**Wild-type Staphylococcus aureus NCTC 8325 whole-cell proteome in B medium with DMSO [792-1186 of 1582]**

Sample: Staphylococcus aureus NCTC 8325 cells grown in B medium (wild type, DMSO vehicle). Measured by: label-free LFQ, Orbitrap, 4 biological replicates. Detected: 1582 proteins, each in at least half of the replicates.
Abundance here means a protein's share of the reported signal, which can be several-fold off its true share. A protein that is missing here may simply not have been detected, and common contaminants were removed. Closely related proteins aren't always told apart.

Conserved virulence factor C (cvfC): 100 ppm; ComE operon protein 2 (SAOUHSC_01692): 100 ppm; asparaginase (SAOUHSC_01497): 100 ppm; GP-PDE domain-containing protein (SAOUHSC_00897): 100 ppm; UPF0316 protein SAOUHSC_02131 (SAOUHSC_02131): 100 ppm; D-lactate dehydrogenase (SAOUHSC_02875): 100 ppm; Diaminopimelate decarboxylase (lysA): 100 ppm; Ribosomal RNA small subunit methyltransferase G (rsmG): 100 ppm; HTH-type transcriptional regulator SarZ (sarZ): 100 ppm; Sodium:alanine symporter family protein, putative (SAOUHSC_01354): 100 ppm; ABC transporter, ATP-binding protein (SAOUHSC_00729): 100 ppm; Probable inorganic carbon transporter subunit DabA (dabA): 100 ppm; Phosphoribosylaminoimidazole-succinocarboxamide synthase (purC): 99 ppm; Pyridoxal phosphate homeostasis protein (SAOUHSC_01153): 99 ppm; Major facilitator superfamily (MFS) profile domain-containing protein (SAOUHSC_00738): 99 ppm; Assimilatory nitrite reductase [NAD(P)H], small subunit, putative (SAOUHSC_02683): 99 ppm; Glutamate racemase (murI): 99 ppm; Putative NAD(P)H nitroreductase SAOUHSC_02829 (SAOUHSC_02829): 98 ppm; Excinuclease ABC, B subunit (SAOUHSC_00776): 98 ppm; Membrane protein insertase YidC (yidC): 98 ppm; Delta-hemolysin (hld): 98 ppm; Ribulokinase (araB): 97 ppm; DUF393 domain-containing protein (SAOUHSC_02382): 97 ppm; Acetyl-CoA carboxylase, biotin carboxyl carrier protein, putative (SAOUHSC_01710): 96 ppm; N-acetyltransferase domain-containing protein (SAOUHSC_02519): 95 ppm; Dihydrolipoyl dehydrogenase (SAOUHSC_01614): 95 ppm.
Nuclease SbcCD subunit C (sbcC): 94 ppm; Regulatory protein RecX (recX): 93 ppm; protein-serine/threonine phosphatase (SAOUHSC_01186): 93 ppm; ATP-dependent RecD-like DNA helicase (recD2): 93 ppm; Nucleotide pyrophosphohydrolase (SAOUHSC_00480): 93 ppm; D-aminoacyl-tRNA deacylase (dtd): 93 ppm; Quaternary amine transport ATP-binding protein (SAOUHSC_02744): 92 ppm; UPF0354 protein SAOUHSC_01859 (SAOUHSC_01859): 92 ppm; Endoribonuclease YbeY (ybeY): 92 ppm; Probable GTP-binding protein EngB (engB): 91 ppm; MutT/nudix family protein, putative (SAOUHSC_00429): 91 ppm; NADPH-dependent 7-cyano-7-deazaguanine reductase (queF): 91 ppm; Sensor protein kinase WalK (walK): 90 ppm; L-lactate permease (SAOUHSC_02648): 89 ppm; Cyclic pyranopterin monophosphate synthase (moaC): 89 ppm; Primosomal protein N' (priA): 89 ppm; DUF3139 domain-containing protein (SAOUHSC_02668): 88 ppm; Ferric uptake regulation protein (fur): 88 ppm; Putative competence-damage inducible protein (cinA): 88 ppm; YdhG-like domain-containing protein (SAOUHSC_02747): 88 ppm; Repressor (SAOUHSC_02235): 88 ppm; Uncharacterized protein (SAOUHSC_02755): 88 ppm; D-ornithine--citrate ligase (sfnaD): 87 ppm; THIF-type NAD/FAD binding fold domain-containing protein (SAOUHSC_01735): 87 ppm; PfkB family carbohydrate kinase family, putative (SAOUHSC_00291): 87 ppm; Bis(5'-nucleosyl)-tetraphosphatase, symmetrical (yqeK): 86 ppm.
Type II pantothenate kinase (coaW): 86 ppm; Alkaline shock response membrane anchor protein AmaP (SAOUHSC_02443): 86 ppm; Cell division protein DivIB (divIB): 86 ppm; Threonine synthase (SAOUHSC_01321): 85 ppm; Isoprenyl transferase (SAOUHSC_01237): 85 ppm; ROK family protein (SAOUHSC_00296): 84 ppm; Accessory gene regulator protein A (SAOUHSC_02265): 84 ppm; cysteine desulfurase (SAOUHSC_01727): 84 ppm; Thymidine kinase (tdk): 84 ppm; YqeG family HAD IIIA-type phosphatase (SAOUHSC_01701): 83 ppm; Uncharacterized protein SAOUHSC_01413 (SAOUHSC_01413): 83 ppm; Pyridoxal 5'-phosphate synthase subunit PdxT (pdxT): 83 ppm; Glycosyl transferase family 1 domain-containing protein (SAOUHSC_00547): 82 ppm; Type I restriction-modification enzyme, S subunit, EcoA family, putative (SAOUHSC_01932): 81 ppm; Type VII secretion system protein EssC (essC): 81 ppm; ABC transporter, ATP-binding protein, putative (SAOUHSC_02274): 81 ppm; Manganese transport regulator (SAOUHSC_00638): 81 ppm; HTH deoR-type domain-containing protein (SAOUHSC_02585): 81 ppm; tRNA (guanine-N(7)-)-methyltransferase (trmB): 81 ppm; HAD family hydrolase (SAOUHSC_02594): 81 ppm; Ribosome maturation factor RimP (rimP): 81 ppm; Cold shock protein CspA (SAOUHSC_03045): 80 ppm; FMN-dependent NADPH-azoreductase (SAOUHSC_00604): 80 ppm; Threonylcarbamoyl-AMP synthase (SAOUHSC_02357): 80 ppm; Two-component response regulator, putative (SAOUHSC_01800): 79 ppm; Heptaprenyl pyrophosphate synthase subunit A (SAOUHSC_01488): 79 ppm.
NAD(P)/FAD-dependent oxidoreductase (SAOUHSC_01872): 79 ppm; ATP-dependent helicase/deoxyribonuclease subunit B (addB): 78 ppm; Diadenylate cyclase (dacA): 78 ppm; tRNA pseudouridine synthase B (truB): 78 ppm; N5-carboxyaminoimidazole ribonucleotide synthase (purK): 78 ppm; N-acetyl-alpha-D-glucosaminyl L-malate synthase BshA (SAOUHSC_01475): 78 ppm; Phosphoribosylformylglycinamidine synthase subunit PurQ (purQ): 78 ppm; Sortase A (srtA): 78 ppm; NAD(P)-binding domain-containing protein (SAOUHSC_00382): 77 ppm; Heptaprenyl diphosphate syntase component II, putative (SAOUHSC_01486): 77 ppm; SDR family oxidoreductase (SAOUHSC_02604): 77 ppm; Lipase 2 (lip2): 77 ppm; Type VII secretion system protein EssB (essB): 77 ppm; YlxR domain-containing protein (SAOUHSC_01244): 77 ppm; Tagatose-6-phosphate kinase (SAOUHSC_00707): 76 ppm; 3-beta hydroxysteroid dehydrogenase/isomerase domain-containing protein (SAOUHSC_00309): 76 ppm; Putative long chain fatty acid-CoA ligase VraA (SAOUHSC_00198): 76 ppm; Cytochrome d ubiquinol oxidase, subunit I, putative (SAOUHSC_01031): 76 ppm; N-acetylmuramoyl-L-alanine amidase domain-containing protein SAOUHSC_02979 (SAOUHSC_02979): 76 ppm; L-serine dehydratase (SAOUHSC_02839): 76 ppm; Thiamine diphosphokinase (SAOUHSC_01190): 76 ppm; Trans-sulfuration enzyme family protein, putative (SAOUHSC_00422): 75 ppm; Uncharacterized protein (SAOUHSC_01480): 75 ppm; N-acetyltransferase domain-containing protein (SAOUHSC_00979): 75 ppm; phosphomevalonate kinase (SAOUHSC_00579): 75 ppm; DUF2179 domain-containing protein (SAOUHSC_00651): 75 ppm.
DNA polymerase III subunit alpha (dnaE): 74 ppm; Uncharacterized protein SAOUHSC_00997 (SAOUHSC_00997): 73 ppm; Cardiolipin synthase (SAOUHSC_01310): 73 ppm; Inosine/uridine-preferring nucleoside hydrolase domain-containing protein (SAOUHSC_00211): 73 ppm; Amidohydrolase-related domain-containing protein (SAOUHSC_02899): 73 ppm; Ribosomal RNA small subunit methyltransferase E (SAOUHSC_01680): 72 ppm; HlyC/CorC family transporter (SAOUHSC_00711): 72 ppm; Thioesterase domain-containing protein (SAOUHSC_01348): 72 ppm; Activator of Hsp90 ATPase homologue 1/2-like C-terminal domain-containing protein (SAOUHSC_02689): 72 ppm; Carboxyltransferase domain-containing protein (SAOUHSC_00726): 72 ppm; 6,7-dimethyl-8-ribityllumazine synthase (ribH): 72 ppm; Molybdopterin synthase sulfur carrier subunit (moaD): 72 ppm; Disulfide oxidoreductase (SAOUHSC_00874): 71 ppm; Pantothenate synthetase (panC): 71 ppm; Uncharacterized protein (SAOUHSC_02626): 71 ppm; 5-nucleotidase family protein (SAOUHSC_00860): 71 ppm; Monofunctional glycosyltransferase (mgt): 70 ppm; Carboxylesterase (SAOUHSC_00802): 70 ppm; HTH hxlR-type domain-containing protein (SAOUHSC_02364): 70 ppm; CN hydrolase domain-containing protein (SAOUHSC_02259): 69 ppm; Low molecular weight protein-tyrosine-phosphatase PtpA (ptpA): 69 ppm; Cytokinin riboside 5'-monophosphate phosphoribohydrolase (SAOUHSC_00688): 69 ppm; YigZ family protein (SAOUHSC_00763): 68 ppm; NmrA-like domain-containing protein (SAOUHSC_02895): 68 ppm; Uncharacterized protein (SAOUHSC_02149): 68 ppm; isochorismate synthase (SAOUHSC_00982): 68 ppm.
Glycerate kinase, putative (SAOUHSC_02723): 68 ppm; LexA repressor (lexA): 68 ppm; Transcriptional regulator, Fur, putative (SAOUHSC_01592): 68 ppm; Hydrolase, alpha/beta fold family domain protein (SAOUHSC_01279): 67 ppm; Aminotransferase class I/II-fold pyridoxal phosphate-dependent enzyme (SAOUHSC_01284): 67 ppm; YbhB/YbcL family Raf kinase inhibitor-like protein (SAOUHSC_00917): 67 ppm; HTH marR-type domain-containing protein (SAOUHSC_02961): 67 ppm; 2-dehydropantoate 2-reductase (SAOUHSC_02739): 67 ppm; Nitroreductase domain-containing protein (SAOUHSC_00833): 66 ppm; Extracellular matrix protein-binding protein emp (emp): 66 ppm; ParB-like N-terminal domain-containing protein (SAOUHSC_03049): 66 ppm; Uncharacterized protein (SAOUHSC_00428): 66 ppm; Sce7725 family protein (SAOUHSC_00164): 66 ppm; Teichoic acid D-alanine hydrolase (fmtA): 66 ppm; Gcp-like domain-containing protein (SAOUHSC_02279): 65 ppm; Deoxyribodipyrimidine photolyase, putative (SAOUHSC_00699): 65 ppm; DUF3388 domain-containing protein (SAOUHSC_01258): 65 ppm; ABC transporter domain-containing protein (SAOUHSC_00637): 65 ppm; Carbamate kinase 2 (arcC2): 65 ppm; DUF805 domain-containing protein (SAOUHSC_02620): 65 ppm; Iron transporter (SAOUHSC_01675): 64 ppm; Trehalose operon repressor (SAOUHSC_00439): 64 ppm; Lipoprotein (SAOUHSC_00426): 64 ppm; S1 RNA binding domain protein (SAOUHSC_00483): 64 ppm; Carboxyltransferase domain-containing protein (SAOUHSC_01711): 64 ppm; 7-cyano-7-deazaguanine synthase (queC): 63 ppm.
HTH lysR-type domain-containing protein (SAOUHSC_00044): 63 ppm; TRAM domain-containing protein (SAOUHSC_00508): 63 ppm; tRNA N6-adenosine threonylcarbamoyltransferase (tsaD): 63 ppm; CDP-glycerol glycerophosphotransferase family protein (SAOUHSC_02649): 63 ppm; GTPase HflX (hflX): 63 ppm; Hydroxyethylthiazole kinase (thiM): 62 ppm; Conserved hypothetical phage protein (SAOUHSC_02236): 62 ppm; NAD kinase (nadK): 62 ppm; Orotate phosphoribosyltransferase (pyrE): 62 ppm; Sulfite reductase (SAOUHSC_02947): 62 ppm; SSD domain-containing protein (SAOUHSC_02866): 62 ppm; Deoxynucleoside kinase domain-containing protein (SAOUHSC_00540): 61 ppm; Haloacid dehalogenase-like hydrolase, putative (SAOUHSC_00615): 61 ppm; Biofilm operon icaADBC HTH-type negative transcriptional regulator IcaR (icaR): 61 ppm; ABC transporter domain-containing protein (SAOUHSC_02009): 60 ppm; NAD(P)-binding domain-containing protein (SAOUHSC_02387): 60 ppm; 2-amino-4-hydroxy-6-hydroxymethyldihydropteridine diphosphokinase (SAOUHSC_00491): 60 ppm; N-acetyltransferase domain-containing protein (SAOUHSC_02370): 59 ppm; MurR/RpiR family transcriptional regulator (SAOUHSC_00160): 59 ppm; Phenol-soluble modulin export ABC transporter permease subunit PmtD (SAOUHSC_02151): 59 ppm; Core domain-containing protein (SAOUHSC_00877): 59 ppm; Processive diacylglycerol beta-glucosyltransferase (ugtP): 59 ppm; NADPH-dependent oxidoreductase (nfrA): 59 ppm; Ribosomal RNA small subunit methyltransferase I (rsmI): 59 ppm; Phosphatidylglycerol lysyltransferase (mprF): 58 ppm; 6-phospho-beta-galactosidase (lacG): 58 ppm.
Uncharacterized protein (SAOUHSC_01074): 58 ppm; Carboxyltransferase domain-containing protein (SAOUHSC_01712): 58 ppm; Oxygen regulatory protein NreC (nreC): 58 ppm; DNA repair/chromosome segregation ATPase (SAOUHSC_02523): 58 ppm; PTS glucose transporter subunit IIBC (SAOUHSC_01836): 58 ppm; GTP 3',8-cyclase (moaA): 57 ppm; Lipoprotein (SAOUHSC_01039): 57 ppm; D-ribose pyranase (rbsD): 56 ppm; Aspartate carbamoyltransferase catalytic subunit (pyrB): 56 ppm; N-acetyltransferase domain-containing protein (SAOUHSC_02651): 56 ppm; Zinc-type alcohol dehydrogenase-like protein (SAOUHSC_02445): 56 ppm; PSP1 C-terminal domain-containing protein (SAOUHSC_00455): 56 ppm; Single-stranded-DNA-specific exonuclease RecJ (SAOUHSC_01744): 56 ppm; Alpha/beta hydrolase (SAOUHSC_02448): 56 ppm; N-acetyltransferase domain-containing protein (SAOUHSC_02886): 55 ppm; Homoserine dehydrogenase (SAOUHSC_01320): 55 ppm; 2-oxoacid:ferredoxin oxidoreductase subunit beta (SAOUHSC_01267): 55 ppm; Sodium, sulfate symporter, putative (SAOUHSC_03030): 55 ppm; Clumping factor A (clfA): 54 ppm; Putative GTP cyclohydrolase 1 type 2 (SAOUHSC_01660): 54 ppm; Glyoxalase-like domain-containing protein (SAOUHSC_02529): 54 ppm; Uncharacterized protein (SAOUHSC_02910): 54 ppm; Peptidyl-tRNA hydrolase (pth): 54 ppm; Epoxyqueuosine reductase QueH (queH): 54 ppm; Transcriptional regulator MraZ (mraZ): 53 ppm; Ribonuclease HIII (rnhC): 53 ppm.
Glycerol-3-phosphate cytidylyltransferase (tarD): 53 ppm; Acetyl-CoA carboxylase, biotin carboxylase, putative (SAOUHSC_01709): 53 ppm; Deoxynucleoside kinase domain-containing protein (SAOUHSC_00539): 53 ppm; Response regulator protein GraR (graR): 52 ppm; Cardiolipin synthase (SAOUHSC_02323): 52 ppm; Uncharacterized protein (SAOUHSC_00085): 52 ppm; PhoU domain-containing protein (SAOUHSC_00060): 52 ppm; Putative glycosyltransferase TagX (tagX): 51 ppm; 6-phospho-beta-glucosidase, putative (SAOUHSC_00236): 51 ppm; Small ribosomal subunit protein uS15 (rpsO): 51 ppm; tRNA (Adenine-N(1))-methyltransferase (SAOUHSC_01661): 51 ppm; DNA-3-methyladenine glycosylase I (SAOUHSC_01768): 51 ppm; tRNA (guanine-N(1)-)-methyltransferase (trmD): 50 ppm; Serine acetyltransferase (SAOUHSC_00510): 50 ppm; Uncharacterized lipoprotein SAOUHSC_02789 (SAOUHSC_02789): 50 ppm; Antitoxin (SAOUHSC_02757): 50 ppm; Mini-ribonuclease 3 (mrnC): 50 ppm; TrkA family potassium uptake protein (SAOUHSC_01034): 50 ppm; Uncharacterized protein (SAOUHSC_00244): 50 ppm; Uncharacterized protein (SAOUHSC_02010): 49 ppm; Orotidine 5'-phosphate decarboxylase (pyrF): 49 ppm; Replicative helicase loading/DNA remodeling protein DnaB (dnaB): 49 ppm; Ribonuclease Z (rnz): 49 ppm; Spermidine/putrescine ABC transporter, spermidine/putrescine-binding protein, putative (SAOUHSC_01049): 49 ppm; Carbamoyl-phosphate synthase small chain (carA): 49 ppm; DUF2529 domain-containing protein (SAOUHSC_02367): 48 ppm.
5-methyltetrahydropteroyltriglutamate--homocysteine methyltransferase (metE): 48 ppm; Multidrug ABC transporter ATP-binding protein (SAOUHSC_01966): 48 ppm; UPF0223 protein SAOUHSC_01044 (SAOUHSC_01044): 48 ppm; Alpha-acetolactate decarboxylase (SAOUHSC_02921): 48 ppm; ABC-2 type transporter transmembrane domain-containing protein (SAOUHSC_02618): 47 ppm; MurR/RpiR family transcriptional regulator (SAOUHSC_02589): 47 ppm; ABC transporter, putative (SAOUHSC_01657): 47 ppm; MutS domain V protein (SAOUHSC_02276): 47 ppm; Thioredoxin-like fold domain-containing protein (SAOUHSC_02694): 47 ppm; HD domain-containing protein (SAOUHSC_00774): 47 ppm; Maltodextrin-binding protein (SAOUHSC_00176): 47 ppm; Adapter protein MecA (mecA): 46 ppm; Probable cell division protein WhiA (whiA): 46 ppm; diphosphomevalonate decarboxylase (SAOUHSC_00578): 46 ppm; Thioredoxin domain-containing protein (SAOUHSC_00841): 46 ppm; FAD-containing oxidoreductase (SAOUHSC_00581): 46 ppm; Transcriptional regulatory protein HptR (hptR): 46 ppm; N-acetyltransferase domain-containing protein (SAOUHSC_02686): 46 ppm; 7-carboxy-7-deazaguanine synthase (queE): 45 ppm; Ribosomal protein L11 methyltransferase (prmA): 45 ppm; Methyltransferase small domain-containing protein (SAOUHSC_00523): 45 ppm; YpoC-like domain-containing protein (SAOUHSC_01468): 45 ppm; Acetyltransferase (SAOUHSC_02871): 45 ppm; DUF4064 domain-containing protein (SAOUHSC_01050): 45 ppm; HTH lysR-type domain-containing protein (SAOUHSC_02608): 45 ppm; Restriction modification system specificity subunit, putative (SAOUHSC_00398): 45 ppm.
RelA/SpoT domain-containing protein (SAOUHSC_02811): 45 ppm; CBS domain-containing protein (SAOUHSC_01813): 45 ppm; Thioesterase domain-containing protein (SAOUHSC_00881): 44 ppm; Sodium/proline symporter (putP): 44 ppm; Thermonuclease (SAOUHSC_01316): 44 ppm; Peptidase M20 dimerisation domain-containing protein (SAOUHSC_00531): 44 ppm; RQC P-site tRNA stabilizing factor (rqcP): 44 ppm; DUF4467 domain-containing protein (SAOUHSC_00279): 44 ppm; Aldose 1-epimerase (SAOUHSC_02614): 44 ppm; Peroxide-responsive repressor PerR (perR): 43 ppm; Thymidylate kinase (tmk): 42 ppm; Multiple sugar-binding transport ATP-binding protein, putative (SAOUHSC_00175): 42 ppm; Phosphatidylglycerol--prolipoprotein diacylglyceryl transferase (lgt): 42 ppm; Aminopyrimidine aminohydrolase (tenA): 42 ppm; Peptide chain release factor 2 (SAOUHSC_00771): 42 ppm; Kinase (SAOUHSC_00890): 42 ppm; tRNA-dihydrouridine synthase (SAOUHSC_00039): 41 ppm; HD domain-containing protein (SAOUHSC_00606): 41 ppm; Penicillin-binding protein 4, putative (SAOUHSC_00646): 41 ppm; ADP-dependent (S)-NAD(P)H-hydrate dehydratase (nnrD): 41 ppm; Endoribonuclease MazF (mazF): 41 ppm; Regulatory protein YycH domain-containing protein (SAOUHSC_00022): 41 ppm; Bifunctional ligase/repressor BirA (birA): 41 ppm; Phosphopantetheine adenylyltransferase (coaD): 41 ppm; Magnesium transporter MgtE (SAOUHSC_00945): 41 ppm; Probable cell wall amidase LytH (lytH): 41 ppm.
Nucleoside triphosphate/diphosphate phosphatase (SAOUHSC_02004): 41 ppm; L-cystine uptake protein TcyP (SAOUHSC_00367): 41 ppm; Transport permease protein (SAOUHSC_00642): 41 ppm; Gluconeogenesis factor (SAOUHSC_00788): 40 ppm; Staphopain A (sspP): 40 ppm; DNA repair protein radA (SAOUHSC_00507): 40 ppm; Accessory gene regulator protein C (SAOUHSC_02264): 40 ppm; DNA-binding protein (SAOUHSC_01290): 40 ppm; Carboxyltransferase domain-containing protein (SAOUHSC_00727): 40 ppm; Amino acid permease (SAOUHSC_01450): 40 ppm; Amino acid transporter, putative (SAOUHSC_02742): 40 ppm; Cyclase family protein (SAOUHSC_00337): 40 ppm; Uncharacterized protein (SAOUHSC_01724): 40 ppm; Fe/B12 periplasmic-binding domain-containing protein (SAOUHSC_02246): 39 ppm; Ribosomal-protein-serine acetyltransferase, putative (SAOUHSC_00324): 39 ppm; Iron compound ABC transporter, ATP-binding protein (SAOUHSC_00652): 39 ppm; Transcriptional regulator, putative (SAOUHSC_02664): 39 ppm; N-acetylglucosaminyldiphosphoundecaprenol N-acetyl-beta-D-mannosaminyltransferase (tarA): 39 ppm; Segregation and condensation protein B (scpB): 39 ppm; Putative hemin transport system permease protein HrtB (SAOUHSC_00285): 39 ppm; NTP pyrophosphohydrolase MazG-like domain-containing protein (SAOUHSC_01476): 39 ppm; Uncharacterized protein (SAOUHSC_00686): 39 ppm; Protein GlcT (glcT): 39 ppm; Glycine cleavage system protein H (SAOUHSC_00305): 39 ppm; Copper-exporting P-type ATPase (copA): 39 ppm; Probable ergothioneine transporter EgtUBC (SAOUHSC_00732): 38 ppm.
4,4'-diapophytoene desaturase (4,4'-diaponeurosporene-forming) (crtN): 38 ppm; HTH-type transcriptional regulator SarS (sarS): 38 ppm; Transcriptional regulator, GntR family, putative (SAOUHSC_00096): 38 ppm; Serine hydrolase family protein (SAOUHSC_01958): 38 ppm; o-succinylbenzoate synthase (menC): 38 ppm; Global transcriptional regulator Spx (spx): 38 ppm; Na+/H+ antiporter family protein (SAOUHSC_00880): 38 ppm; HAD family hydrolase (SAOUHSC_02831): 38 ppm; SAP domain-containing protein (SAOUHSC_02393): 37 ppm; Lactose phosphotransferase system repressor (lacR): 37 ppm; 4-hydroxy-tetrahydrodipicolinate synthase (dapA): 37 ppm; Phi ETA orf 56-like protein (SAOUHSC_02029): 37 ppm; Peptidase C45 hydrolase domain-containing protein (SAOUHSC_02146): 37 ppm; DNA polymerase III subunit delta (SAOUHSC_01690): 37 ppm; Membrane-associated protein TcaA (tcaA): 37 ppm; Alkyl hydroperoxide reductase AhpD (SAOUHSC_02774): 37 ppm; 3-dehydroquinate synthase (aroB): 37 ppm; DUF871 domain-containing protein (SAOUHSC_00156): 37 ppm; Undecaprenyl-diphosphatase (uppP): 37 ppm; Acyl-CoA thioesterase (SAOUHSC_02846): 37 ppm; Fructokinase, putative (SAOUHSC_02267): 36 ppm; RidA family protein (SAOUHSC_00468): 36 ppm; PhiETA ORF57-like protein (SAOUHSC_02028): 36 ppm; Uncharacterized protein (SAOUHSC_01648): 36 ppm; XRE family transcriptional regulator (SAOUHSC_01123): 36 ppm; Putative hemin import ATP-binding protein HrtA (SAOUHSC_00667): 36 ppm.
Uncharacterized protein SAOUHSC_00094 (SAOUHSC_00094): 36 ppm; 7,8-dihydroneopterin aldolase (SAOUHSC_00490): 36 ppm; Luciferase-like domain-containing protein (SAOUHSC_00319): 35 ppm; YggT family protein (SAOUHSC_01155): 35 ppm; Probable molybdenum cofactor guanylyltransferase (mobA): 35 ppm; S1 motif domain-containing protein (SAOUHSC_00892): 35 ppm; tRNA threonylcarbamoyladenosine biosynthesis protein TsaE (SAOUHSC_02280): 35 ppm; Putative pre-16S rRNA nuclease (SAOUHSC_01720): 35 ppm; CYTH domain-containing protein (SAOUHSC_00940): 35 ppm; L-serine deaminase (SAOUHSC_02840): 35 ppm; SsrA-binding protein (smpB): 35 ppm; Putative 2-succinyl-6-hydroxy-2,4-cyclohexadiene-1-carboxylate synthase (menH): 35 ppm; Aminotransferase class V domain-containing protein (SAOUHSC_01825): 35 ppm; RNA methyltransferase, TrmA family, putative (SAOUHSC_02113): 34 ppm; Gram-positive cocci surface proteins LPxTG domain-containing protein (SAOUHSC_00025): 34 ppm; Uncharacterized protein (SAOUHSC_01318): 34 ppm; 5-oxoprolinase subunit A (pxpA): 34 ppm; N-acetyltransferase domain-containing protein (SAOUHSC_01847): 34 ppm; DUF1413 domain-containing protein (SAOUHSC_02779): 34 ppm; Uncharacterized protein SAOUHSC_02013 (SAOUHSC_02013): 34 ppm; ABC transporter domain-containing protein (SAOUHSC_00925): 34 ppm; Membrane spanning protein, putative (SAOUHSC_02821): 34 ppm; Peptidase C39-like domain-containing protein (SAOUHSC_02727): 34 ppm; Aminotransferase class V domain-containing protein (SAOUHSC_01832): 34 ppm; HTH cro/C1-type domain-containing protein (SAOUHSC_01259): 33 ppm; Methylated-DNA--protein-cysteine methyltransferase (SAOUHSC_02861): 33 ppm.
Farnesyl diphosphate synthase (SAOUHSC_01618): 33 ppm; RNA polymerase sigma factor (SAOUHSC_02298): 33 ppm; Putative pyridoxal phosphate-dependent acyltransferase (SAOUHSC_03012): 33 ppm; Low molecular weight protein-tyrosine-phosphatase PtpB (ptpB): 33 ppm; Heme oxygenase (staphylobilin-producing) 2 (isdI): 32 ppm; CobW C-terminal domain-containing protein (SAOUHSC_00410): 32 ppm; Gfo/Idh/MocA family oxidoreductase (SAOUHSC_00180): 32 ppm; Energy-coupling factor transporter ATP-binding protein EcfA1 (ecfA1): 32 ppm; Teichoic acid D-alanyltransferase (SAOUHSC_00870): 32 ppm; DUF1828 domain-containing protein (SAOUHSC_01957): 32 ppm; HTH tetR-type domain-containing protein (SAOUHSC_02631): 32 ppm; Putative 4-diphosphocytidyl-2-C-methyl-D-erythritol kinase (SAOUHSC_00466): 32 ppm; Hypothetical phage protein (SAOUHSC_01514): 32 ppm; 5'-Nucleotidase C-terminal domain-containing protein (SAOUHSC_00960): 32 ppm; Xaa-Pro dipeptidyl-peptidase C-terminal domain-containing protein (SAOUHSC_02915): 31 ppm; Oligopeptide ABC transporter, ATP-binding protein, putative (SAOUHSC_00926): 31 ppm; Type VII secretion system protein EssD (essD): 31 ppm; DNA primase (dnaG): 31 ppm; Transcriptional regulator, putative (SAOUHSC_01602): 31 ppm; Aminoacyltransferase FemA (SAOUHSC_02696): 31 ppm; UPF0735 ACT domain-containing protein SAOUHSC_01752 (SAOUHSC_01752): 31 ppm; AI-2E family transporter (SAOUHSC_00948): 31 ppm; DNA-binding response regulator, putative (SAOUHSC_01980): 30 ppm; ABC transporter, ATP-binding protein, putative (SAOUHSC_01967): 30 ppm; N-acetylmuramic acid 6-phosphate etherase (murQ): 30 ppm; Gluconate kinase (SAOUHSC_02808): 30 ppm.
D-3-phosphoglycerate dehydrogenase (SAOUHSC_01833): 30 ppm; Glycolytic operon regulator (SAOUHSC_00794): 30 ppm; 2,3,4,5-tetrahydropyridine-2,6-dicarboxylate N-acetyltransferase (dapH): 30 ppm; Acyl-CoA dehydrogenase C-terminal domain-containing protein (SAOUHSC_02555): 30 ppm; Fibrinogen-binding protein (SAOUHSC_01114): 30 ppm.